# MSRB3, Methionine-R-sulfoxide reductase B3 in Homo sapiens

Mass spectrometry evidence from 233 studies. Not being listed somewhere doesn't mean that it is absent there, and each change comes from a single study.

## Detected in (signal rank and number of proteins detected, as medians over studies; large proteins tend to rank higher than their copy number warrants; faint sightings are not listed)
* occipital artery — #800 of 4200 (1 study)
* soleus muscle — #1000 of 5800 (1 study)
* temporal artery — #1200 of 4200 (1 study)
* gingival fibroblasts (Homo sapiens with Human alphaherpesvirus 1) — #1300 of 5200 (1 study)
* dermal fibroblasts — #1400 of 5700 (6 studies, 670 to 1800)
* left atrium — #1500 of 5300 (1 study)
* HFF-1 cells (Homo sapiens with Monkeypox virus) — #1100 of 3000 (1 study)
* bone marrow mesenchymal stromal cells — #1400 of 4800 (2 studies, 1100 to 1800)
* femoral artery — #1300 of 3600 (1 study)
* mobilized peripheral blood CD34+ cells — #2000 of 8300 (1 study)
* thoracic aorta — #1800 of 6800 (1 study)
* prostate — #1100 of 2500 (1 study)
* left atrial appendage — #1100 of 2200 (1 study)
* cancer cell lines — #2000 of 7300 (1 study)
* CD34+ hematopoietic stem/progenitor cells — #2000 of 7000 (1 study)
* coronary artery endothelial cells — #1700 of 4800 (2 studies, 1000 to 2300)
* iPSC-derived cardiomyocytes — #1900 of 6000 (3 studies, 1700 to 2700)
* right atrium — #1800 of 5200 (2 studies, 1600 to 2000)
* heart left ventricle — #2000 of 6800 (2 studies, 1700 to 2300)
* leukemic stem/progenitor cells — #2300 of 7800 (1 study)
* interventricular septum — #1900 of 5400 (1 study)
* subcutaneous adipose tissue — #1800 of 4800 (2 studies, 1700 to 1900)
* NCI-H1650 cells — #1500 of 3300 (1 study)
* synovial fibroblasts — #1700 of 4100 (2 studies, 1300 to 2000)
* heart — #1700 of 4200 (3 studies, 1500 to 2300)
* mesenchymal stem cells — #2000 of 5400 (2 studies, 1800 to 2100)
* fibroblasts — #2100 of 6000 (4 studies, 980 to 3800)
* left ventricle — #2000 of 5000 (5 studies, 1500 to 2900)
* cultured adipocytes — #2200 of 6000 (1 study)
* lentoid bodies — #2700 of 8700 (1 study)
* A2780 cells — #2500 of 7600 (2 studies, 2300 to 2800)
* skeletal muscle — #1700 of 3200 (5 studies, 1000 to 3000)
* SaOS-2 cells — #2200 of 5400 (2 studies, 1100 to 3300)
* aortic endothelial cells — #2800 of 8600 (1 study)
* infrarenal aorta — #1500 of 2300 (1 study)
* HFF-1 cells — #2100 of 4700 (4 studies, 1400 to 2900)
* urinary bladder — #2000 of 4600 (1 study)
* kidney endothelial cells — #2800 of 8500 (1 study)
* hepatic stellate cells — #2500 of 6400 (1 study)
* HFFF2 cells — #2500 of 6700 (1 study)
* endothelial colony forming cells — #2800 of 8300 (1 study)
* PANC-1 and stellate cell co-culture — #1500 of 2200 (1 study)
* myocardium — #2500 of 6000 (1 study)
* lung endothelial cells — #3000 of 8500 (1 study)
* brain endothelial cells — #3000 of 8500 (1 study)
* liver endothelial cells — #3000 of 8400 (1 study)
* colon — #2300 of 4800 (3 studies, 840 to 2500)
* dental pulp stem cells — #2200 of 4400 (1 study)
* cardiac endothelial cells — #3100 of 8400 (1 study)
* blood outgrowth endothelial cells — #3100 of 8300 (1 study)
* H1299 cells — #3000 of 7500 (2 studies, 2200 to 3700)
* aortic valve — #2100 of 3800 (1 study)
* foreskin fibroblasts — #2400 of 4900 (2 studies, 1300 to 3600)
* cardiac organoids — #2500 of 5200 (2 studies, 2200 to 2800)
* DAOY cells — #2700 of 5900 (2 studies, 2500 to 2900)
* skin fibroblasts — #2400 of 4500 (5 studies, 980 to 3700)
* cytotrophoblast progenitor cells — #1900 of 2900 (1 study)
* colon mucosa — #1900 of 3000 (1 study)
* cardiac fibroblasts — #2300 of 3900 (1 study)
* BJ-5ta cells — #2900 of 6400 (1 study)
* internal thoracic artery endothelial cells — #2000 of 3000 (1 study)
* meibomian gland carcinoma cells — #2200 of 3800 (1 study)
* HFFF-TERT fibroblasts (Homo sapiens with human cytomegalovirus) — #3100 of 7300 (1 study)
* cholangiocytes — #3200 of 7500 (1 study)
* cervical squamous cell carcinoma cells — #3000 of 6300 (1 study)
* HUVEC — #3500 of 8500 (3 studies, 3000 to 4900)
* lung — #3500 of 8300 (2 studies, 3000 to 4000)
* bone marrow mesenchymal stem cells — #2400 of 4000 (1 study)
* MDA-MB-231 cells — #3200 of 7000 (4 studies, 2100 to 5700)
* peripheral blood leukocytes — #2500 of 4100 (1 study)
* AML cells — #2900 of 5400 (2 studies, 2700 to 3000)
* adrenal gland — #3100 of 6300 (1 study)
* anterior lens capsule — #2900 of 5500 (1 study)
* coronary artery smooth muscle cells — #2400 of 3600 (2 studies, 2200 to 2600)
* EA.hy926 cells — #3500 of 7900 (2 studies, 3100 to 3900)
* astrocytes — #3000 of 5600 (1 study)
* PL-21 cells — #3000 of 5700 (1 study)
* HFF-1 cells (Homo sapiens with Human betaherpesvirus 5) — #2900 of 5100 (1 study)
* cancer-associated fibroblasts — #3400 of 6700 (2 studies, 2400 to 4400)
* OV231 cells — #3500 of 7200 (1 study)
* Panc-1 cells — #3400 of 6600 (5 studies, 2700 to 4000)
* LPS141 cells — #3400 of 6600 (1 study)
* astrocytes (Homo sapiens with Human immunodeficiency virus 1 with Severe acute respiratory syndrome coronavirus 2) — #3200 of 5600 (1 study)
* Ewing sarcoma cells — #3600 of 7300 (1 study)
* SK-N-SH cells (Homo sapiens with Severe acute respiratory syndrome coronavirus 2) — #2900 of 4600 (1 study)
* PLB-985 cells — #3300 of 5900 (1 study)
* pancreatic tumor — #3900 of 8200 (2 studies, 3900 to 4000)
* KGN cells — #2900 of 4600 (2 studies, 2500 to 3300)
* ME-1 cells — #3300 of 5800 (1 study)
* right atrial appendage — #2700 of 3900 (1 study)
* valve interstitial cells — #3800 of 7600 (1 study)
* astrocytes (Homo sapiens with Severe acute respiratory syndrome coronavirus 2) — #3300 of 5600 (1 study)
* SK-OV-3 cells — #2700 of 3900 (1 study)
* HFFF-TERT fibroblasts (Homo sapiens with Human betaherpesvirus 5) — #3500 of 6200 (1 study)
* carotid atherosclerotic plaque — #3000 of 4400 (1 study)
* GAMG cells — #3800 of 7400 (1 study)
* RPE-1 cells — #3000 of 4600 (1 study)
* HL-60 cells — #3400 of 5700 (1 study)
* skin — #3300 of 5400 (1 study)
* blood neutrophils — #3200 of 5000 (1 study)
* melanoma cells — #4000 of 7400 (1 study)
* fibroblasts (Homo sapiens with Murine respirovirus) — #3900 of 7300 (1 study)
* ARPE-19 cells — #3800 of 6600 (2 studies, 2200 to 5300)
* THP-1 cells — #3600 of 6100 (2 studies, 3400 to 3900)
* iPSC-derived astrocytes (Homo sapiens with JC polyomavirus) — #4100 of 7600 (1 study)
* Kasumi-1 cells — #3600 of 5900 (1 study)
* SW480 cells — #4400 of 8500 (1 study)
* brain microvascular endothelial cells — #3800 of 6500 (2 studies, 3500 to 4200)
* A549-ACE2 cells (Homo sapiens with Severe acute respiratory syndrome-related coronavirus) — #3600 of 5700 (1 study)
* vertebra — #3600 of 5700 (1 study)
* MRC-5 cells — #3700 of 5900 (1 study)
* A549 cells — #4100 of 7200 (7 studies, 2400 to 4900)
* articular chondrocytes — #4100 of 7200 (1 study)
* colorectal tumor — #4800 of 10000 (1 study)
* A549-ACE2 cells (Homo sapiens with Severe acute respiratory syndrome coronavirus 2) — #3700 of 5700 (1 study)
* pericytes (Homo sapiens with Severe acute respiratory syndrome coronavirus 2) — #3900 of 6500 (1 study)
* HT-1080 cells — #3500 of 5000 (1 study)
* hTERT RPE-1 cells — #4100 of 7100 (3 studies, 1600 to 4700)
* NCI-H2030 cells — #3900 of 6200 (1 study)
* ovarian tumor — #4500 of 8100 (2 studies, 4100 to 4900)
* pelvis — #3700 of 5400 (1 study)
* pericytes (Homo sapiens with Human immunodeficiency virus 1 with Severe acute respiratory syndrome coronavirus 2) — #4000 of 6500 (1 study)
* MRC-5 cells (Homo sapiens with Simian adenovirus Y25 with Severe acute respiratory syndrome coronavirus 2) — #3900 of 5900 (1 study)
* SH-SY5Y cells — #4800 of 9000 (2 studies, 2900 to 6600)
* SW1990 cells — #4200 of 7000 (1 study)
* A549-ACE2 cells — #3800 of 5700 (1 study)
* embryoid bodies — #4800 of 9000 (1 study)
* embryonic stem cells — #4800 of 9000 (1 study)
* HUVEC-CS cells — #3900 of 5900 (1 study)
* Mono-Mac-6 cells — #4000 of 6000 (1 study)
* Huh7 cells — #4900 of 9000 (4 studies, 3900 to 5700)
* liver metastasis — #4300 of 7000 (1 study)
* liver spheroids — #4000 of 5900 (1 study)
* pericytes — #4200 of 6500 (1 study)
* A549 cells (Homo sapiens with Simian adenovirus Y25 with Severe acute respiratory syndrome coronavirus 2) — #4200 of 6400 (1 study)
* Flp-In 293 cells — #4600 of 7700 (1 study)
* Merkel cell carcinoma xenograft tumor (Homo sapiens with Mus musculus) — #5500 of 11000 (1 study)
* T-REx-293 cells — #5000 of 8900 (1 study)
* PC-3 cells — #4600 of 7600 (3 studies, 4200 to 6200)
* IMR-90 cells — #4700 of 7500 (1 study)
* T24 cells — #4800 of 7700 (2 studies, 4000 to 5600)
* liver sinusoidal endothelial cells — #4600 of 6800 (1 study)
* fibroblasts (Homo sapiens with human cytomegalovirus) — #4500 of 6600 (1 study)
* choroid plexus organoids — #4400 of 6300 (1 study)
* osteoblasts — #4700 of 7100 (1 study)
* TIG-3 cells — #4600 of 6700 (1 study)
* MFM223 and MDA-MB-231 cells — #4700 of 6900 (1 study)
* HEK293T cells — #4800 of 7000 (3 studies, 3500 to 4900)
* HFFF2 cells (Homo sapiens with Human betaherpesvirus 5) — #4700 of 6800 (1 study)
* U2OS cells — #5000 of 7600 (5 studies, 3100 to 6300)
* cultured cancer cells — #5300 of 8300 (1 study)
* 1BR3-hTERT cells — #5000 of 7400 (1 study)
* kidney tubular epithelial cells — #5700 of 9200 (1 study)
* OV81.2 cells — #5000 of 7200 (1 study)
* HEK293 Flp-In cells — #5500 of 8400 (1 study)
* HEK293 cells — #5300 of 7700 (12 studies, middle half 3600 to 6000)
* MEL202 R625G-DEG cells — #5400 of 7900 (1 study)
* NCI-H929 cells — #5800 of 8500 (1 study)
* HCT116 cells — #6200 of 9000 (1 study)
* 1321N1 cells — #7000 of 11000 (1 study)

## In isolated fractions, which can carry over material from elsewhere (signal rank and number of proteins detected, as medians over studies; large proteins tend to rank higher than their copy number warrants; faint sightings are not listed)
* foreskin fibroblasts, cytoplasm — #1500 of 5900 (1 study)
* IMR-90 cells, soluble fraction — #1900 of 7100 (1 study)

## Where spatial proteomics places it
* endoplasmic reticulum — MRC-5 cells, liver, SGBS adipocytes
* plasma membrane (UniProt gives endoplasmic reticulum and mitochondrion) — U2OS cells
* nucleus (UniProt gives endoplasmic reticulum and mitochondrion) — NCI-H1975 cells

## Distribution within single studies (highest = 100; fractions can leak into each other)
* soft tissue cancer cell lines 100, pleura cancer cell lines 65, thyroid cancer cells 51, autonomic ganglia cancer cell lines 43, down to haematopoietic and lymphoid cancer cell lines 8
* BT-549 cells 100, HCC1187 cells 94, HCC1569 cells 73, SK-BR-3 cells 43, down to LCC2 cells 30
* CAL-51 cells 100, HCC1143 cells 67, MDA-MB-157 cells 50, BT-20 cells 41, down to MCF7 cells 25
* hepatic stellate cells 100, liver sinusoidal endothelial cells 19, Kupffer cells 11
* foreskin fibroblasts 100, embryoid bodies 28, induced pluripotent stem cells 10
* PL-21 cells 100, ME-1 cells 84, PLB-985 cells 82, THP-1 cells 81, down to ML-2 cells 18
* RPMI-7951 cells 100, A375 cells 29, SH-4 cells 26, G-361 cells 25, down to SK-MEL-3 cells 9
* HAL-01 cells 100, KARPAS-45 cells 91, NALM-16 cells 74, RPMI-8402 cells 70, down to 697 cells 14
* white adipose tissue 100, adipocytes 84, stromal vascular fraction 33
* RPE1 cells 100, U2OS cells 40, HEK293T cells 13, HCT116 cells 8
* SNU-387 cells 100, HLF cells 65, HLE cells 65, PLC/PRF/5 cells 46, down to HuH-6 cells 4
* SNU-387 cells 100, HLF cells 66, HLE cells 65, PLC/PRF/5 cells 46, down to Huh-6 cells 4

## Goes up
* shRPL3 with RPL3L expression vs parental RPL3-expressing cells, both with doxycycline for 8 days, in human AC16 cardiomyocyte cell line cells: 1.5x (n=3)
* osteogenic induction for 14 days vs growth medium (day 0), mock control cells, in human ASC/TERT1 adipose-derived mesenchymal stem cells carrying an empty vector: 2.4x (n=3)
* osteogenic induction for 14 days vs growth medium (day 0), control shRNA cells, in human ASC/TERT1 adipose-derived mesenchymal stem cells carrying a control shRNA vector: 2.3x (n=3)
* embryoid bodies vs iPSCs, in embryoid bodies differentiated from human hi12 iPSCs vs human hi12 induced pluripotent stem cells: 2.7x (n=3)
* day 17 of differentiation vs day 0, in human induced pluripotent stem cells differentiated into keratinocytes in culture: quantified only in Day 17 (n=5)
* passage 0 vs day 17 of differentiation, in human induced pluripotent stem cells differentiated into keratinocytes in culture: 1.8x (n=5)
* E14 (1 µM, 18 h) vs DMSO, in human MM.1S multiple myeloma cells: 1.6x (n=4)
* leiomyosarcoma vs undifferentiated pleomorphic sarcoma, in formalin-fixed paraffin-embedded soft tissue sarcoma tumours from patients: 2x (n=10)

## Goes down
* 22Rv1 prostate cancer cells vs benign RWPE-1 cells, both in MEM, in human 22Rv1 prostate cancer cells vs human RWPE-1 benign prostate epithelial cells: quantified only in RWPE-1 MEM (n=3)
* triple-negative breast tumor vs matched adjacent non-tumor tissue, in surgically resected breast tissue from patients with triple-negative breast cancer: 2x (n=9)
* LIN28B siRNA vs non-targeting control siRNA, in human Daoy medulloblastoma cells: 1.7x (n=3)
* conversion into adipocyte-like cells vs non-converted fibroblasts, in normal human dermal fibroblasts cultured in vitro: 2.8x (n=6)
* rosiglitazone vs solvent control, in adipocytes differentiated in culture from stromal vascular fraction cells of human subcutaneous adipose tissue: 3.1x (n=7)
* HSV-1 infection 72 h vs 0 h, in human gingival fibroblasts cultured in vitro: 1.7x (n=3)
* ATPAF1, ATPAF2 and FMC1 triple knockout vs wild type, in mitoplasts from human HEK293 cells: 1.6x (n=2)
* HCMV infection (72 h) vs mock, in ZAP knockout cells, in human HFF-1 foreskin fibroblasts: 1.5x (n=4)
* iPSC 201B7 vs parental dermal fibroblasts, in human induced pluripotent stem cells 201B7 vs human dermal fibroblasts HDF1388 in culture: quantified only in Fibroblasts (n=3)
* aneurysm tissue without thrombus vs control aorta, in infrarenal abdominal aorta tissue from human adults: 2.9x (n=5)
* differentiation day 1 (24 h) vs proliferating myoblasts (day -1), in immortalized human KM155C25 skeletal muscle satellite cells: 1.3x (n=3)
* differentiation day 3 (72 h) vs proliferating myoblasts (day -1), in immortalized human KM155C25 skeletal muscle satellite cells: 1.5x (n=3)
* differentiation day 4 (96 h) vs proliferating myoblasts (day -1), in immortalized human KM155C25 skeletal muscle satellite cells: 1.5x (n=3)
* LNCaP prostate cancer cells vs benign RWPE-1 cells, both in MEM, in human LNCaP prostate cancer cells vs human RWPE-1 benign prostate epithelial cells: quantified only in RWPE-1 MEM (n=3)
* CD44 siRNA knockdown vs control, in human MDA-MB-231 breast cancer cells: 1.3x (n=3)
* radioresistant vs parental (radiosensitive), in human MDA-MB-231 triple-negative breast cancer cells: 1.9x (n=3)
* compound T (48 h) vs DMSO, in human PC3 cells: 1.7x (n=3)
* enlarged cells vs contact-inhibited cells, both in palbociclib for 6 days, in human RPE1 cells arrested in G1 with palbociclib: 1.3x (n=3)
* 10 µM TBBPA vs DMSO (8 days), in in vitro differentiated human SGBS adipocytes: 1.9x (n=4)
* differentiated vs undifferentiated, wild type, in human SH-SY5Y neuroblastoma cells: 2.9x (n=3)
* differentiation for 10 days vs undifferentiated, wild type, in human SH-SY5Y neuroblastoma cells: 2.1x (n=3)
* prostratin vs untreated, in human U1 promonocytic cells latently infected with HIV-1: 1.4x (n=3)

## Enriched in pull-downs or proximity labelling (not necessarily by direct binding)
* PSMA4-BirA* pull-down vs BirA* alone, in streptavidin pull-downs from human HEK293T (Flp-In T-REx 293) cells with tetracycline-induced expression of the biotin ligase BirA*, grown with biotin: 2.5x (n=4)
* NUDT5-3xFlag pull-down vs untagged control pull-down, in anti-FLAG pull-downs from human HEK293T cells: 3.1x (n=3, technical repeats)
* NUDT5 Y74F-3xFlag pull-down vs untagged control pull-down, in anti-FLAG pull-downs from human HEK293T cells: 2.2x (n=3, technical repeats)
* C/EBPα p30-BirA vs BirA alone, in neutravidin pull-downs of biotinylated proteins from human NB4 cells expressing BirA ligase: quantified only in p30-BirA (n=4)
* myc-BirA*-TLE1 proximity labelling vs myc-BirA* alone, in streptavidin pull-downs from human U2OS cells expressing myc-BirA* constructs: quantified only in TLE1 bait (n=2)

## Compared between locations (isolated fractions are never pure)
* primary adipocytes vs stromal vascular fraction, in Homo sapiens: 2.6x higher (n=7)
* isolated cerebral vessels vs bulk cortical tissue, in cortical brain tissue of healthy adult humans: 2.6x higher (n=4)
* fibroblasts vs iPSCs, in Homo sapiens: 9.7x higher (n=3)
* HepG2 cells vs PH5CH hepatocytes, in Homo sapiens: 3x lower (n=3)
* HLE cells vs PH5CH hepatocytes, in Homo sapiens: 2x higher (n=3)
* whole adipose tissue vs stromal vascular fraction, in Homo sapiens: 3.1x higher (n=7)